**Hydrolase, alpha/beta fold family (PP_4540) in Pseudomonas putida**

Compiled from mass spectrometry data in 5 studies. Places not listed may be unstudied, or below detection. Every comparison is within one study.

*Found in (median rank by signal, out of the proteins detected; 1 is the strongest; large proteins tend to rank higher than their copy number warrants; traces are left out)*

cultured cells; no. 1600 of 2600 (3 studies, 1200 to 2400)

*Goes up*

Pseudomonas putida KT2440 engineered strain 2595; 24 h vs 8 h in deepwell plates: 4-fold (n=3)
Pseudomonas putida KT2440 engineered strain 2595; 48 h vs 8 h in deepwell plates: 3.9-fold (n=3)
rhamnolipid-producing Pseudomonas putida JAG1 (KT2440 derivative) cells grown in M9 mineral medium; acetate vs glucose as sole carbon source: 1.5-fold (n=5)